## ZNF607 (Zinc finger protein 607), Homo sapiens [Q96SK3]

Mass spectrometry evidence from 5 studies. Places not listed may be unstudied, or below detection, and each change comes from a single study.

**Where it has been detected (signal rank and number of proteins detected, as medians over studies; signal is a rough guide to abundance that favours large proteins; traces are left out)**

• Merkel cell carcinoma xenograft tumor (Homo sapiens with Mus musculus): no. 6300 of 11000 (1 study)
• D283 Med cells: no. 6000 of 9600 (1 study)

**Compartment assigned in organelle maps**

• nucleus: NCI-H2009 cells

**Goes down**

• day 1 vs day 0 of neuronal differentiation, in H9 human embryonic stem cells differentiating into induced neurons by NGN2 induction: 1.3x (n=2)
• day 2 vs day 0 of neuronal differentiation, in H9 human embryonic stem cells differentiating into induced neurons by NGN2 induction: 2.1x (n=2)
• day 4 vs day 0 of neuronal differentiation, in H9 human embryonic stem cells differentiating into induced neurons by NGN2 induction: 2x (n=2)
• day 6 vs day 0 of neuronal differentiation, in H9 human embryonic stem cells differentiating into induced neurons by NGN2 induction: 2.3x (n=2); this study has 3 more such comparisons
• iPSC 201B7 vs parental dermal fibroblasts, in human induced pluripotent stem cells 201B7 vs human dermal fibroblasts HDF1388 in culture: 2.7x (n=3)